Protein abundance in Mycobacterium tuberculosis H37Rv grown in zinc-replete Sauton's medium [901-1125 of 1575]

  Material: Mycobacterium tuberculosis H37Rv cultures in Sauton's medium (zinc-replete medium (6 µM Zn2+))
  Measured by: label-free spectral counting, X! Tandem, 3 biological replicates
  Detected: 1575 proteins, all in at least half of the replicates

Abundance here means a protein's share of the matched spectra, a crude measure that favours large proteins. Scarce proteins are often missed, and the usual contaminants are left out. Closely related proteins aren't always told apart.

| gene | protein id | description | amount (ppm) | seen in |
| --- | --- | --- | --- | --- |
| sigB | P9WGI5 | RNA polymerase sigma factor SigB | 240 | 3/3 |
| Rv3766 | O69731 | Uncharacterized protein Rv3766 | 240 | 3/3 |
| atpG | P9WPU9 | ATP synthase gamma chain | 240 | 3/3 |
| Rv3662c | I6YCP7 | Fido domain-containing protein | 240 | 3/3 |
| Rv0406c | O86336 | Beta lactamase like protein | 240 | 3/3 |
| relJ | P9WF25 | Antitoxin RelJ | 240 | 3/3 |
| prfB | P9WHG1 | Peptide chain release factor 2 | 240 | 3/3 |
| Rv2035 | O53479 | Activator of Hsp90 ATPase homologue 1/2-like C-terminal domain-containing protein | 240 | 3/3 |
| Rv1498c | P9WLW9 | Uncharacterised methyltransferase Rv1498c | 230 | 3/3 |
| pepN | L7N655 | Aminopeptidase N | 230 | 3/3 |
| Rv1333 | P9WM23 | Uncharacterized aminopeptidase Rv1333 | 230 | 3/3 |
| psd | P9WHQ5 | Phosphatidylserine decarboxylase proenzyme | 230 | 3/3 |
| mutT1 | P9WIY3 | 8-oxo-(d)GTP phosphatase | 230 | 3/3 |
| espG1 | P96210 | ESX-1 secretion-associated protein EspG1 | 230 | 3/3 |
| fabG3 | P9WGT1 | 3-alpha-(or 20-beta)-hydroxysteroid dehydrogenase | 230 | 3/3 |
| cei | I6Y1I5 | Cell envelope integrity protein Cei | 230 | 3/3 |
| Rv0518 | O33363 | GDSL lipase Rv0518 | 230 | 3/3 |
| galU | O05576 | UTP--glucose-1-phosphate uridylyltransferase | 230 | 3/3 |
| Rv3369 | O50398 | Conserved protein | 230 | 2/3 |
| Rv1896c | P9WFH7 | Putative S-adenosyl-L-methionine-dependent methyltransferase Rv1896c | 230 | 3/3 |
| upp | P9WFF3 | Uracil phosphoribosyltransferase | 230 | 3/3 |
| lpqT | P9WK59 | Putative lipoprotein LpqT | 230 | 3/3 |
| Rv1810 | O07222 | Conserved protein | 230 | 3/3 |
| pyrC | P9WHL3 | Dihydroorotase | 230 | 3/3 |
| proX | O69725 | Possible osmoprotectant (Glycine betaine/carnitine/choline/L-proline) binding lipoprotein ProX | 230 | 3/3 |
| Rv2484c | P9WKB3 | Putative diacyglycerol O-acyltransferase Rv2484c | 230 | 3/3 |
| tesB2 | I6X4S7 | Probable acyl-CoA thioesterase II TesB2 (TEII) | 230 | 2/3 |
| Rv1367c | P9WLZ3 | Protein Rv1367c | 230 | 3/3 |
| echA9 | O53419 | 3-hydroxyisobutyryl-CoA hydrolase | 230 | 3/3 |
| Rv0421c | P96267 | KANL3/Tex30 alpha/beta hydrolase-like domain-containing protein | 230 | 3/3 |
| gltD | P9WN19 | Glutamate synthase [NADPH] small chain | 230 | 3/3 |
| Rv0613c | I6Y897 | Uncharacterized protein | 220 | 3/3 |
| ftsQ | P9WNA1 | Cell division protein FtsQ | 220 | 3/3 |
| eccC5 | P9WNA5 | ESX-5 secretion system protein EccC5 | 220 | 3/3 |
| ltp3 | I6YGD8 | Probable lipid carrier protein or keto acyl-CoA thiolase Ltp3 | 220 | 3/3 |
| Rv0428c | P96274 | Probable histone acetyltransferase Rv0428c | 220 | 3/3 |
| Rv0635 | P9WFK1 | UPF0336 protein Rv0635 | 220 | 3/3 |
| hisF | P9WMM3 | Imidazole glycerol phosphate synthase subunit HisF | 220 | 3/3 |
| gatC | P9WN59 | Glutamyl-tRNA(Gln) amidotransferase subunit C | 220 | 3/3 |
| Rv1769 | O06802 | Conserved protein | 220 | 3/3 |
| rpe | P9WI51 | Ribulose-phosphate 3-epimerase | 220 | 2/3 |
| accD3 | P9WQH9 | Probable biotin-dependent acyl-coenzyme A carboxylase beta3 subunit | 220 | 3/3 |
| Rv1711 | P9WHQ1 | Uncharacterized RNA pseudouridine synthase Rv1711 | 220 | 3/3 |
| vapB49 | P9WF15 | Putative antitoxin VapB49 | 220 | 3/3 |
| sthA | P9WHH5 | Probable soluble pyridine nucleotide transhydrogenase | 220 | 3/3 |
| coaX | P9WPA1 | Type III pantothenate kinase | 220 | 3/3 |
| bfr | P9WPQ9 | Bacterioferritin BfrA | 220 | 3/3 |
| Rv3671c | P9WHR9 | Serine protease Rv3671c | 220 | 3/3 |
| fadA6 | I6XHJ3 | Steroid 3-ketoacyl-CoA thiolase FadA6 | 220 | 3/3 |
| Rv0862c | O53874 | Conserved protein | 220 | 3/3 |
| Rv3669 | O69637 | Probable conserved transmembrane protein | 220 | 3/3 |
| argR | P9WPY9 | Arginine repressor | 220 | 3/3 |
| Rv2132 | O06243 | Ribbon-helix-helix protein CopG domain-containing protein | 220 | 3/3 |
| cysD | P9WIK1 | Sulfate adenylyltransferase subunit 2 | 220 | 3/3 |
| Rv2520c | I6XEI0 | Possible conserved membrane protein | 220 | 3/3 |
| fbiB | P9WP79 | Bifunctional F420 biosynthesis protein FbiB | 220 | 3/3 |
| Rv1692 | O33194 | D-glycerol 3-phosphate phosphatase | 210 | 3/3 |
| ftsH | P9WQN3 | ATP-dependent zinc metalloprotease FtsH | 210 | 3/3 |
| rmlB | P9WN65 | dTDP-glucose 4,6-dehydratase | 210 | 3/3 |
| trpG | P9WN35 | Anthranilate synthase component 2 | 210 | 3/3 |
| cysH | P9WIK3 | Adenosine 5'-phosphosulfate reductase | 210 | 2/3 |
| eccD5 | P9WNP9 | ESX-5 secretion system protein EccD5 | 210 | 3/3 |
| Rv3190A | I6XGJ1 | Conserved protein | 210 | 3/3 |
| desA2 | P9WNZ5 | Putative acyl-[acyl-carrier-protein] desaturase DesA2 | 210 | 3/3 |
| cdd | P9WPH3 | Cytidine deaminase | 210 | 3/3 |
| Rv3013 | O53260 | Conserved protein | 210 | 3/3 |
| egtE | O69668 | Probable hercynylcysteine sulfoxide lyase | 210 | 3/3 |
| Rv3856c | P96221 | Polymerase/histidinol phosphatase N-terminal domain-containing protein | 210 | 3/3 |
| pup | P9WHN5 | Prokaryotic ubiquitin-like protein Pup | 210 | 3/3 |
| ureG | P9WFE3 | Urease accessory protein UreG | 210 | 3/3 |
| argD | P9WPZ7 | Acetylornithine aminotransferase | 210 | 3/3 |
| Rv2695 | I6Y1I1 | Conserved hypothetical alanine rich protein | 210 | 3/3 |
| msrA | P9WJM5 | Peptide methionine sulfoxide reductase MsrA | 210 | 3/3 |
| Rv3678A | I6X824 | DUF4177 domain-containing protein | 210 | 3/3 |
| thrB | P9WKE7 | Homoserine kinase | 210 | 3/3 |
| Rv2808 | P71643 | Uncharacterized protein | 210 | 3/3 |
| Rv1688 | P9WJP7 | Putative 3-methyladenine DNA glycosylase | 210 | 3/3 |
| vapB39 | P9WJ23 | Antitoxin VapB39 | 210 | 3/3 |
| Rv2728c | I6X579 | Conserved alanine rich protein | 200 | 3/3 |
| hsaF | P9WMK5 | 4-hydroxy-2-oxohexanoate aldolase | 200 | 3/3 |
| mmsB | P9WNY5 | Probable 3-hydroxyisobutyrate dehydrogenase | 200 | 3/3 |
| Rv1178 | O50434 | Probable aminotransferase Rv1178 | 200 | 3/3 |
| Rv3228 | O05873 | Ribosome small subunit-dependent GTPase A | 200 | 3/3 |
| prfA | P9WHG3 | Peptide chain release factor 1 | 200 | 3/3 |
| Rv0484c | P9WGR5 | Uncharacterized oxidoreductase Rv0484c | 200 | 3/3 |
| rph | P9WGZ7 | Ribonuclease PH | 200 | 3/3 |
| rhlE | O05855 | RNA helicase | 200 | 3/3 |
| Rv2844 | I6Y1V1 | Conserved alanine rich protein | 200 | 3/3 |
| Rv1867 | P95148 | Conserved protein | 200 | 3/3 |
| Rv2716 | P9WL43 | Uncharacterized protein Rv2716 | 200 | 3/3 |
| Rv2257c | O53531 | Conserved protein | 200 | 3/3 |
| alr | P9WQA9 | Alanine racemase | 200 | 3/3 |
| Rv3035 | I6XFZ8 | Protein Rv3035 | 200 | 3/3 |
| Rv0147 | P96824 | Aldehyde dehydrogenase | 200 | 3/3 |
| folB | P9WNC5 | Dihydroneopterin aldolase | 200 | 3/3 |
| ilvD | P9WKJ5 | Dihydroxy-acid dehydratase | 200 | 3/3 |
| Rv0360c | O06310 | Conserved protein | 200 | 3/3 |
| Rv3273 | P96878 | carbonic anhydrase | 200 | 3/3 |
| Rv0953c | P9WKN5 | Uncharacterized protein Rv0953c | 200 | 3/3 |
| Rv1455 | O53147 | Conserved protein | 200 | 3/3 |
| htpX | P9WHS5 | Protease HtpX homolog | 200 | 3/3 |
| Rv1748 | P72005 | Uncharacterized protein | 200 | 3/3 |
| Rv0546c | O06412 | Conserved protein | 200 | 3/3 |
| Rv3591c | I6YGL1 | Possible hydrolase | 190 | 3/3 |
| Rv2516c | I6YDM0 | Helix-turn-helix domain-containing protein | 190 | 3/3 |
| rplP | P9WHD5 | Large ribosomal subunit protein uL16 | 190 | 3/3 |
| Rv0201c | O53652 | Conserved protein | 190 | 3/3 |
| purE | P9WHM1 | N5-carboxyaminoimidazole ribonucleotide mutase | 190 | 3/3 |
| Rv0390 | P95198 | Conserved protein | 190 | 3/3 |
| ilvG | P9WG39 | Acetolactate synthase large subunit IlvG | 190 | 2/3 |
| lppO | P9WK71 | Putative lipoprotein LppO | 190 | 3/3 |
| Rv1729c | P9WFH9 | Putative S-adenosyl-L-methionine-dependent methyltransferase Rv1729c | 190 | 3/3 |
| glnH | P96257 | Probable glutamine-binding lipoprotein GlnH (GLNBP) | 190 | 3/3 |
| bkdB | P9WIS1 | 3-methyl-2-oxobutanoate dehydrogenase subunit beta | 190 | 3/3 |
| Rv2893 | I6YEN3 | Possible oxidoreductase | 190 | 3/3 |
| moaE2 | P9WJQ5 | Molybdopterin molybdenumtransferase 2 | 190 | 3/3 |
| Rv3090 | O05769 | Protease Rv3090 | 190 | 3/3 |
| Rv1647 | P94982 | Adenylate cyclase (ATP pyrophosphate-lyase) (Adenylyl cyclase) | 190 | 3/3 |
| ephG | O33283 | Epoxide hydrolase EphG | 190 | 3/3 |
| ppk | P9WHV9 | Polyphosphate kinase | 190 | 3/3 |
| ripA | O53168 | Peptidoglycan endopeptidase RipA | 190 | 3/3 |
| murD | P9WJL5 | UDP-N-acetylmuramoylalanine--D-glutamate ligase | 190 | 3/3 |
| csm3 | P9WJF9 | CRISPR system Cms endoribonuclease Csm3 | 190 | 3/3 |
| Rv0324 | O08446 | HTH-type transcriptional regulator Rv0324 | 190 | 3/3 |
| coaE | P9WPA3 | Dephospho-CoA kinase | 190 | 3/3 |
| ponA1 | P71707 | Penicillin-binding protein 1A | 190 | 3/3 |
| echA2 | O07179 | Enoyl-CoA hydratase EchA2 (Enoyl hydrase) (Unsaturated acyl-CoA hydratase) (Crotonase) | 190 | 3/3 |
| AL123456.3_prot_CCP45430.1_1239 | AL123456.3_prot_CCP45430.1_1239 |  | 190 | 3/3 |
| tam | P9WGA3 | Probable trans-aconitate 2-methyltransferase | 180 | 3/3 |
| hisB | P9WML9 | Imidazoleglycerol-phosphate dehydratase | 180 | 3/3 |
| dxr | P9WNS1 | 1-deoxy-D-xylulose 5-phosphate reductoisomerase | 180 | 3/3 |
| Rv0712 | I6Y8I5 | Formylglycine-generating enzyme | 180 | 3/3 |
| hisG | P9WMN1 | ATP phosphoribosyltransferase | 180 | 3/3 |
| PPE52 | I6X6H8 | PPE family protein PPE52 | 180 | 3/3 |
| Rv2297 | P9WLD9 | Uncharacterized protein Rv2297 | 180 | 3/3 |
| Rv3726 | O69693 | Possible dehydrogenase | 180 | 3/3 |
| ppiB | P9WHW1 | Probable peptidyl-prolyl cis-trans isomerase B | 180 | 3/3 |
| murI | P9WPW9 | Glutamate racemase | 180 | 3/3 |
| Rv1761c | O06796 | Possible exported protein | 180 | 3/3 |
| rplY | P9WHB5 | Large ribosomal subunit protein bL25 | 180 | 3/3 |
| Rv0203 | I6X8R5 | Heme-binding protein Rv0203 | 180 | 3/3 |
| vapB5 | P9WF19 | Putative antitoxin VapB5 | 180 | 3/3 |
| Rv1192 | O05294 | Alpha/beta hydrolase | 180 | 3/3 |
| umaA | Q6MX39 | S-adenosylmethionine-dependent methyltransferase UmaA | 180 | 3/3 |
| fadE12 | P9WQG3 | Acyl-CoA dehydrogenase FadE12 | 180 | 3/3 |
| zmp1 | I6X8R2 | Probable zinc metalloprotease Zmp1 | 180 | 3/3 |
| esxD | O05453 | ESAT-6-like protein EsxD | 180 | 3/3 |
| ricR | O07434 | Copper-sensing transcriptional repressor RicR | 180 | 3/3 |
| espH | O69732 | ESX-1 secretion-associated protein EspH | 180 | 3/3 |
| hsp | O53673 | Heat shock protein Hsp (Heat-stress-induced ribosome-binding protein A) | 180 | 2/3 |
| dacB2 | I6Y204 | D-alanyl-D-alanine carboxypeptidase DacB2 | 180 | 3/3 |
| dyp | I6Y4U9 | Dye-decolorizing peroxidase | 180 | 3/3 |
| hrp1 | P9WJA3 | Hypoxic response protein 1 | 170 | 2/3 |
| thiC | P9WG79 | Phosphomethylpyrimidine synthase | 170 | 3/3 |
| rpmF | P9WH99 | Large ribosomal subunit protein bL32 | 170 | 3/3 |
| php | P9WHN9 | Phosphotriesterase homology protein | 170 | 3/3 |
| Rv0571c | P9WHK1 | Putative phosphoribosyl transferase Rv0571c | 170 | 3/3 |
| OprA | O33361 | Osmosensory protein A | 170 | 3/3 |
| Rv2061c | O86340 | Conserved protein | 170 | 2/3 |
| clpS | P9WPC1 | ATP-dependent Clp protease adapter protein ClpS | 170 | 3/3 |
| Rv3647c | I6Y469 | Uncharacterized protein | 170 | 3/3 |
| sigA | P9WGI1 | RNA polymerase sigma factor SigA | 170 | 3/3 |
| parA | Q1LVD4 | Probable chromosome partitioning protein ParA | 170 | 3/3 |
| Rv1352 | P9WM15 | Uncharacterized protein Rv1352 | 170 | 3/3 |
| rmlC | P9WH11 | dTDP-4-dehydrorhamnose 3,5-epimerase | 170 | 3/3 |
| cmk | P9WPA9 | Cytidylate kinase | 170 | 3/3 |
| Rv0140 | P96817 | Conserved protein | 170 | 3/3 |
| Rv1481 | P9WFJ7 | UPF0353 protein Rv1481 | 170 | 3/3 |
| Rv1532c | O06178 | Thioesterase domain-containing protein | 170 | 3/3 |
| ppnK | P9WHV7 | NAD kinase | 170 | 3/3 |
| Rv1523 | Q50584 | Probable methyltransferase | 170 | 3/3 |
| pdxH | P9WIJ1 | Pyridoxine 5'-phosphate oxidase | 170 | 3/3 |
| Rv2714 | I6YA29 | Conserved alanine and leucine rich protein | 170 | 3/3 |
| Rv0765c | I6WZD9 | Probable oxidoreductase | 160 | 3/3 |
| ilvE | P9WQ75 | Branched-chain-amino-acid aminotransferase | 160 | 3/3 |
| Rv1461 | P9WFP7 | Iron-sulfur cluster assembly SufBD family protein Rv1461 | 160 | 3/3 |
| AL123456.3_prot_CCP44090.1_794 | AL123456.3_prot_CCP44090.1_794 |  | 160 | 3/3 |
| folP2 | P9WNC9 | Inactive dihydropteroate synthase 2 | 160 | 3/3 |
| rmlD | P9WH09 | dTDP-4-dehydrorhamnose reductase | 160 | 3/3 |
| zwf2 | P9WN73 | Glucose-6-phosphate 1-dehydrogenase 2 | 160 | 3/3 |
| pdxT | P9WII7 | Pyridoxal 5'-phosphate synthase subunit PdxT | 160 | 3/3 |
| Rv0178 | O07422 | Probable conserved Mce associated membrane protein | 160 | 3/3 |
| Rv0576 | O53773 | Probable transcriptional regulatory protein (Possibly ArsR-family) | 160 | 3/3 |
| Rv2739c | O33282 | Possible alanine rich transferase | 160 | 3/3 |
| Rv0508 | P9WKS9 | Uncharacterized protein Rv0508 | 160 | 3/3 |
| Rv0926c | I6WZS8 | 2,4-diaminopentanoate dehydrogenase C-terminal domain-containing protein | 160 | 3/3 |
| Rv0177 | O07421 | Probable conserved Mce associated protein | 160 | 3/3 |
| fadD14 | O53406 | Long-chain-fatty-acid--CoA ligase FadD13 | 160 | 3/3 |
| vapB29 | AL123456.3_prot_CCP43357.1_368 |  | 160 | 3/3 |
| whiA | P9WF45 | Probable cell division protein WhiA | 160 | 3/3 |
| plsC | I6YDI9 | Phospholipid/glycerol acyltransferase domain-containing protein | 160 | 3/3 |
| qcrC | P9WP35 | Cytochrome bc1 complex cytochrome c subunit | 160 | 3/3 |
| deoA | P9WFS1 | Thymidine phosphorylase | 160 | 2/3 |
| Rv3079c | I6XG43 | Conserved protein | 160 | 2/3 |
| Rv0412c | P96258 | Possible conserved membrane protein | 160 | 3/3 |
| Rv2026c | P9WFD1 | Universal stress protein Rv2026c | 160 | 3/3 |
| Rv1738 | P9WLS3 | Uncharacterized protein Rv1738 | 160 | 3/3 |
| eccA1 | P9WPH9 | ESX-1 secretion system protein EccA1 | 160 | 3/3 |
| lppL | O06237 | Probable conserved lipoprotein LppL | 160 | 3/3 |
| vapB36 | AL123456.3_prot_CCP44752.1_832 |  | 160 | 3/3 |
| Rv0245 | O53667 | Possible oxidoreductase | 160 | 3/3 |
| lppJ | P9WK77 | Putative lipoprotein LppJ | 160 | 3/3 |
| gmk | P9WKE9 | Guanylate kinase | 160 | 3/3 |
| Rv3404c | P9WKZ3 | dTDP-4-amino-4,6-dideoxyglucose formyltransferase | 160 | 3/3 |
| pra | P9WIM7 | Proline-rich antigen homolog | 160 | 3/3 |
| Rv1117 | O06569 | Conserved protein | 160 | 3/3 |
| Rv1576c | O06614 | Probable PhiRv1 phage protein | 160 | 3/3 |
| Rv2717c | P9WFG7 | Peroxynitrite isomerase 1 | 160 | 3/3 |
| Rv2037c | L0TB61 | Conserved transmembrane protein | 160 | 2/3 |
| glnA2 | P9WN37 | Glutamine synthetase | 160 | 3/3 |
| Rv2375 | O05823 | Type II toxin-antitoxin system VapB family antitoxin | 160 | 3/3 |
| AL123456.3_prot_CCP44760.1_836 | AL123456.3_prot_CCP44760.1_836 |  | 160 | 3/3 |
| Rv1693 | O33195 | Uncharacterized protein | 160 | 3/3 |
| rpmG2 | P9WH95 | Large ribosomal subunit protein bL33B | 150 | 3/3 |
| recR | P9WHI3 | Recombination protein RecR | 150 | 3/3 |
| Rv3627c | O06380 | Carboxypeptidase Rv3627c | 150 | 3/3 |
| Rv1421 | P9WFQ3 | Nucleotide-binding protein Rv1421 | 150 | 2/3 |
| pyrB | P9WIT7 | Aspartate carbamoyltransferase catalytic subunit | 150 | 3/3 |
| Rv0181c | P9WI85 | Putative quercetin 2,3-dioxygenase Rv0181c | 150 | 3/3 |
| Rv1061 | O53409 | Conserved protein | 150 | 3/3 |
| Rv2315c | P71897 | Conserved protein | 150 | 3/3 |
| Rv0756c | P71813 | Uncharacterized protein | 150 | 2/3 |
| Rv2510c | I6Y0X6 | Conserved protein | 150 | 3/3 |
| ribE | P9WK35 | Riboflavin synthase | 150 | 3/3 |
| rmlA | P9WH13 | Glucose-1-phosphate thymidylyltransferase | 150 | 3/3 |